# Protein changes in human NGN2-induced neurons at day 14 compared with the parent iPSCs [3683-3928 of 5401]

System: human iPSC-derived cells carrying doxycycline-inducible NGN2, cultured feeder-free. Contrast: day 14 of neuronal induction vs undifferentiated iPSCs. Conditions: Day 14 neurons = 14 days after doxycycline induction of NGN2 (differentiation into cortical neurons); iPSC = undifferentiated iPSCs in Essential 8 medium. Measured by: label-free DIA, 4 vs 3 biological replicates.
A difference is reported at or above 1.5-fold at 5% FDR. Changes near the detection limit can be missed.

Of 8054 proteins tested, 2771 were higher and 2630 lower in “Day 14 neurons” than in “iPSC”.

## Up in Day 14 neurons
DCP1A [Q9NPI6]: 2.2×, 4/4 agree; CRADD [P78560]: 2.2×, 4/4 agree; FN3KRP [Q9HA64]: 2.2×, 4/4 agree; ZNF608 [Q9ULD9]: 2.2×, 4/4 agree; HNRNPUL2 [Q1KMD3]: 2.2×, 4/4 agree; RELCH [Q9P260]: 2.2×, 4/4 agree; DSTN [P60981]: 2.2×, 4/4 agree; GFRA2 [O00451]: 2.2×, 4/4 agree; VPS39 [Q96JC1]: 2.2×, 4/4 agree; FZD3 [Q9NPG1]: 2.2×, 4/4 agree; WDR41 [Q9HAD4]: 2.2×, 4/4 agree; C3orf33 [Q6P1S2]: 2.2×, 4/4 agree; UBA6 [A0AVT1]: 2.2×, 4/4 agree; IARS2 [Q9NSE4]: 2.2×, 4/4 agree; SNX24 [Q9Y343]: 2.2×, 4/4 agree; ATP5ME [P56385]: 2.2×, 4/4 agree; MTMR3 [Q13615]: 2.2×, 4/4 agree; ASL [P04424]: 2.2×, 4/4 agree; VPS36 [Q86VN1]: 2.2×, 4/4 agree; GSTZ1 [O43708]: 2.2×, 4/4 agree; ZSWIM8 [A7E2V4]: 2.2×, 4/4 agree.
RAB1A [P62820]: 2.2×, 4/4 agree; TSC22D4 [Q9Y3Q8]: 2.2×, 4/4 agree; ABTB3 [A6QL63]: 2.2×, 4/4 agree; ERCC6 [Q03468]: 2.2×, 4/4 agree; RP2 [O75695]: 2.2×, 4/4 agree; SLC2A6 [Q9UGQ3]: 2.2×, 3/3 agree; WRNIP1 [Q96S55]: 2.2×, 4/4 agree; DAPK1 [P53355]: 2.2×, 4/4 agree; OPA3 [Q9H6K4]: 2.2×, 4/4 agree; AZI2 [Q9H6S1]: 2.2×, 4/4 agree; UBXN8 [O00124]: 2.2×, 3/3 agree; POGLUT1 [Q8NBL1]: 2.2×, 4/4 agree; DENND4B [O75064]: 2.2×, 4/4 agree; ATE1 [O95260]: 2.2×, 4/4 agree; DYNC1I2 [Q13409]: 2.2×, 4/4 agree; EPHX2 [P34913]: 2.2×, 4/4 agree; TMEM192 [Q8IY95]: 2.2×, 4/4 agree; PLEKHA6 [Q9Y2H5]: 2.2×, 4/4 agree; PTPN1 [P18031]: 2.2×, 4/4 agree; C2CD5 [Q86YS7]: 2.2×, 4/4 agree; FAAH [O00519]: 2.2×, 4/4 agree.
KLHL22 [Q53GT1]: 2.2×, 4/4 agree; CAMSAP3 [Q9P1Y5]: 2.2×, 4/4 agree; RTN2 [O75298]: 2.2×, 4/4 agree; CBR4 [Q8N4T8]: 2.2×, 4/4 agree; GGPS1 [O95749]: 2.1×, 4/4 agree; ATAD2B [Q9ULI0]: 2.1×, 4/4 agree; MLYCD [O95822]: 2.1×, 4/4 agree; PVR [P15151]: 2.1×, 4/4 agree; ADCK1 [Q86TW2]: 2.1×, 4/4 agree; USP5 [P45974]: 2.1×, 4/4 agree; RPS6KB1 [P23443]: 2.1×, 4/4 agree; ESD [P10768]: 2.1×, 4/4 agree; OTULIN [Q96BN8]: 2.1×, 4/4 agree; CMAS [Q8NFW8]: 2.1×, 4/4 agree; NDUFB3 [O43676]: 2.1×, 4/4 agree; FMR1 [Q06787]: 2.1×, 4/4 agree; BORCS7 [Q96B45]: 2.1×, 4/4 agree; MAP2K2 [P36507]: 2.1×, 4/4 agree; PRKCA [P17252]: 2.1×, 4/4 agree; ATRN [O75882]: 2.1×, 4/4 agree; ASNSD1 [Q9NWL6]: 2.1×, 3/3 agree.
BRINP1 [O60477]: 2.1×, 4/4 agree; CSNK1E [P49674]: 2.1×, 4/4 agree; CPNE1 [Q99829]: 2.1×, 4/4 agree; SLC38A7 [Q9NVC3]: 2.1×, 4/4 agree; NDUFA11 [Q86Y39]: 2.1×, 4/4 agree; GNAI3 [P08754]: 2.1×, 4/4 agree; KLF12 [Q9Y4X4]: 2.1×, 4/4 agree; NDUFS8 [O00217]: 2.1×, 4/4 agree; DNAJB4 [Q9UDY4]: 2.1×, 4/4 agree; SHARPIN [Q9H0F6]: 2.1×, 4/4 agree; PARD6A [Q9NPB6]: 2.1×, 4/4 agree; SEMA4D [Q92854]: 2.1×, 4/4 agree; NOL4L [Q96MY1]: 2.1×, 4/4 agree; BAD [Q92934]: 2.1×, 4/4 agree; FRMD5 [Q7Z6J6]: 2.1×, 4/4 agree; NDUFA5 [Q16718]: 2.1×, 4/4 agree; VAPA [Q9P0L0]: 2.1×, 4/4 agree; UBR1 [Q8IWV7]: 2.1×, 4/4 agree; SYNE1 [Q8NF91]: 2.1×, 4/4 agree; DOCK10 [Q96BY6]: 2.1×, 4/4 agree; ALS2 [Q96Q42]: 2.1×, 4/4 agree.
MPI [P34949]: 2.1×, 4/4 agree; DIS3L2 [Q8IYB7]: 2.1×, 4/4 agree; PFKL [P17858]: 2.1×, 4/4 agree; ATP5MG [O75964]: 2.1×, 4/4 agree; EIPR1 [Q53HC9]: 2.1×, 4/4 agree; NDUFV1 [P49821]: 2.1×, 4/4 agree; CAT [P04040]: 2.1×, 4/4 agree; PTP4A2 [Q12974]: 2.1×, 4/4 agree; VDAC2 [P45880]: 2.1×, 4/4 agree; WDFY2 [Q96P53]: 2.1×, 4/4 agree; RNF13 [O43567]: 2.1×, 4/4 agree; KLHL4 [Q9C0H6]: 2.1×, 4/4 agree; LPAR2 [Q9HBW0]: 2.1×, 4/4 agree; VPS33B [Q9H267]: 2.1×, 4/4 agree; HSD17B10 [Q99714]: 2.1×, 4/4 agree; HERC1 [Q15751]: 2.1×, 4/4 agree; HOMEZ [Q8IX15]: 2.1×, 4/4 agree; NDUFA7 [O95182]: 2.1×, 4/4 agree; DYNLRB1 [Q9NP97]: 2.1×, 4/4 agree; PWWP3A [Q2TAK8]: 2.1×, 4/4 agree; IGF2BP2 [Q9Y6M1]: 2.1×, 4/4 agree.
PRPF40B [Q6NWY9]: 2.1×, 3/3 agree; MT-CO1 [P00395]: 2.1×, 4/4 agree; ZFX [P17010]: 2.1×, 4/4 agree; SNX12 [Q9UMY4]: 2.1×, 4/4 agree; SLC25A10 [Q9UBX3]: 2.1×, 4/4 agree; BPNT1 [O95861]: 2.1×, 4/4 agree; TPD52 [P55327]: 2.1×, 4/4 agree; SLC27A4 [Q6P1M0]: 2.1×, 4/4 agree; CEMIP2 [Q9UHN6]: 2.1×, 4/4 agree; SLC25A35 [Q3KQZ1]: 2.1×, 4/4 agree; RPP21 [Q9H633]: 2.1×, 4/4 agree; ASAP2 [O43150]: 2.1×, 4/4 agree; CSK [P41240]: 2.1×, 4/4 agree; ERC1 [Q8IUD2]: 2.1×, 4/4 agree; SAT2 [Q96F10]: 2.1×, 4/4 agree; RAB21 [Q9UL25]: 2.1×, 4/4 agree; RBBP9 [O75884]: 2.1×, 4/4 agree; THNSL1 [Q8IYQ7]: 2.1×, 4/4 agree.

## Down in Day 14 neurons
GALNT1 [Q10472]: 2×, 4/4 agree; CREBBP [Q92793]: 2×, 4/4 agree; SF3B1 [O75533]: 2×, 4/4 agree; ZGPAT [Q8N5A5]: 2×, 4/4 agree; RPL6 [Q02878]: 2×, 4/4 agree; MAT2B [Q9NZL9]: 2×, 4/4 agree; ARID2 [Q68CP9]: 2×, 4/4 agree; RPUSD2 [Q8IZ73]: 2×, 4/4 agree; SPTLC2 [O15270]: 2×, 4/4 agree; ESRRB [O95718]: 2×, 3/3 agree; RSL1D1 [O76021]: 2×, 4/4 agree; SEH1L [Q96EE3]: 2×, 4/4 agree; URI1 [O94763]: 2×, 4/4 agree; RANBP1 [P43487]: 2×, 4/4 agree; PDCD10 [Q9BUL8]: 2×, 4/4 agree; EFHD2 [Q96C19]: 2×, 4/4 agree; WDR46 [O15213]: 2×, 4/4 agree; TLCD1 [Q96CP7]: 2×, 3/3 agree.
FKBP4 [Q02790]: 2×, 4/4 agree; GINS2 [Q9Y248]: 2×, 3/3 agree; HMGB3 [O15347]: 2×, 4/4 agree; VWA1 [Q6PCB0]: 2×, 3/3 agree; LARP1 [Q6PKG0]: 2×, 4/4 agree; GPATCH8 [Q9UKJ3]: 2×, 4/4 agree; TADA3 [O75528]: 2×, 4/4 agree; SUPT6H [Q7KZ85]: 2×, 4/4 agree; BAG3 [O95817]: 2×, 4/4 agree; CHERP [Q8IWX8]: 2×, 4/4 agree; THOC3 [Q96J01]: 2×, 4/4 agree; CNBP [P62633]: 2×, 4/4 agree; TDP1 [Q9NUW8]: 2×, 4/4 agree; NQO2 [P16083]: 2×, 3/3 agree; TANC1 [Q9C0D5]: 2×, 4/4 agree; DYM [Q7RTS9]: 2×, 4/4 agree; CPSF1 [Q10570]: 2×, 4/4 agree; MTERF3 [Q96E29]: 2×, 4/4 agree.
SNRPE [P62304]: 2×, 4/4 agree; RPS6 [P62753]: 2×, 4/4 agree; RPL13 [P26373]: 2×, 4/4 agree; ELP4 [Q96EB1]: 2×, 4/4 agree; DDI2 [Q5TDH0]: 2×, 4/4 agree; METTL3 [Q86U44]: 2×, 4/4 agree; PAAT [Q9H8K7]: 2×, 2/2 agree; NAA15 [Q9BXJ9]: 2×, 4/4 agree; WDR70 [Q9NW82]: 2×, 4/4 agree; RGPD8 [O14715]: 2×, 4/4 agree; TAF1C [Q15572]: 2×, 3/3 agree; PAF1 [Q8N7H5]: 2×, 4/4 agree; MYL9 [P24844]: 2×, 4/4 agree; WDR4 [P57081]: 2×, 4/4 agree; MED29 [Q9NX70]: 2×, 4/4 agree; THOP1 [P52888]: 2×, 4/4 agree; MPG [P29372]: 2×, 4/4 agree; FAH [P16930]: 2×, 4/4 agree.
EIF3CL/EIF3C [B5ME19]: 2×, 4/4 agree; PALD1 [Q9ULE6]: 2×, 4/4 agree; POLR3E [Q9NVU0]: 2×, 4/4 agree; SLC5A6 [Q9Y289]: 2×, 4/4 agree; PPP4R3B [Q5MIZ7]: 2×, 4/4 agree; ZC3H3 [Q8IXZ2]: 2×, 2/2 agree; TOX4 [O94842]: 2×, 4/4 agree; PSMD5 [Q16401]: 2×, 4/4 agree; RPS8 [P62241]: 2×, 4/4 agree; HEXIM1 [O94992]: 2×, 4/4 agree; MYL6 [P60660]: 2×, 4/4 agree; COIL [P38432]: 2×, 4/4 agree; AP3B1 [O00203]: 2×, 4/4 agree; TTC39C [Q8N584]: 2×, 2/2 agree; DLG1 [Q12959]: 2×, 4/4 agree; MTARC2 [Q969Z3]: 2×, 4/4 agree; WEE1 [P30291]: 2×, 3/3 agree; MEAF6 [Q9HAF1]: 2×, 4/4 agree.
SAFB [Q15424]: 2×, 4/4 agree; SMARCD2 [Q92925]: 2×, 4/4 agree; EMD [P50402]: 2×, 4/4 agree; COA7 [Q96BR5]: 2×, 4/4 agree; DMAC1 [Q96GE9]: 2×, 4/4 agree; ECI2 [O75521]: 2×, 4/4 agree; PPP6R3 [Q5H9R7]: 2×, 4/4 agree; ARHGEF40 [Q8TER5]: 2×, 4/4 agree; CYFIP1 [Q7L576]: 2×, 4/4 agree; CACYBP [Q9HB71]: 2×, 4/4 agree; RSF1 [Q96T23]: 2×, 4/4 agree; MTAP [Q13126]: 2×, 4/4 agree; TPM4 [P67936]: 2×, 4/4 agree; TMEM214 [Q6NUQ4]: 2×, 4/4 agree; PMF1 [Q6P1K2]: 2×, 4/4 agree; ILF3 [Q12906]: 2×, 4/4 agree; ACTL6A [O96019]: 2×, 4/4 agree; ECHDC1 [Q9NTX5]: 2×, 4/4 agree.
PWP1 [Q13610]: 2×, 4/4 agree; LIMS1 [P48059]: 2×, 4/4 agree; BZW1 [Q7L1Q6]: 2×, 4/4 agree; BUB3 [O43684]: 2×, 4/4 agree; MED7 [O43513]: 2×, 4/4 agree; RFC3 [P40938]: 2×, 4/4 agree; EIF2AK2 [P19525]: 2×, 4/4 agree; SNRPB [P14678]: 2×, 4/4 agree; NAA20 [P61599]: 2×, 4/4 agree; RPS15A [P62244]: 2×, 4/4 agree; MSMO1 [Q15800]: 2×, 4/4 agree; ELOVL5 [Q9NYP7]: 2×, 4/4 agree; QKI [Q96PU8]: 2×, 4/4 agree; HMG20B [Q9P0W2]: 2×, 4/4 agree; C1orf122 [Q6ZSJ8]: 2×, 3/3 agree; RPL4 [P36578]: 2×, 4/4 agree; GON4L [Q3T8J9]: 2×, 4/4 agree; SORD [Q00796]: 2×, 4/4 agree.
SNRPC [P09234]: 1.9×, 4/4 agree; FAM120A [Q9NZB2]: 1.9×, 4/4 agree; PPP1R14B [Q96C90]: 1.9×, 4/4 agree; ARPC1B [O15143]: 1.9×, 4/4 agree; DDX50 [Q9BQ39]: 1.9×, 4/4 agree; EIF5B [O60841]: 1.9×, 4/4 agree; SLITRK5 [O94991]: 1.9×, 4/4 agree; UBE3D [Q7Z6J8]: 1.9×, 4/4 agree; HSD17B4 [P51659]: 1.9×, 4/4 agree; CHD1 [O14646]: 1.9×, 4/4 agree; THAP11 [Q96EK4]: 1.9×, 4/4 agree; AKAP8 [O43823]: 1.9×, 4/4 agree; DNAJC17 [Q9NVM6]: 1.9×, 4/4 agree; ITGA5 [P08648]: 1.9×, 4/4 agree; UGDH [O60701]: 1.9×, 4/4 agree.